## Gallus gallus Uncharacterized protein (SLC25A17)

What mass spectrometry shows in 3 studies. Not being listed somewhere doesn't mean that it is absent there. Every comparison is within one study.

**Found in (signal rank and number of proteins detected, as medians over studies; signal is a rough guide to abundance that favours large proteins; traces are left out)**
  chondrogenic micromass culture; #2300 of 5900 (1 study)
  midbrain; #4000 of 5800 (1 study)

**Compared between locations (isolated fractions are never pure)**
  migrasomes (collagen) vs cell body [Gallus gallus embryo cells]: 2.7-fold higher (n=3)